# Gallus gallus Peptidoglycan recognition protein 2 (PGLYRP2) [A0A8V0XAL2]

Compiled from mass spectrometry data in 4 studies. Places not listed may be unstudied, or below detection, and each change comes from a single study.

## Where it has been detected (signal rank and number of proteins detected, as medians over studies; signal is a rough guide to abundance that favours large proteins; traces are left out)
* blood plasma | rank 85 of 410 (2 studies, 74 to 96)
* liver | rank 3600 of 5300 (1 study)
* brain | rank 4300 of 6300 (1 study)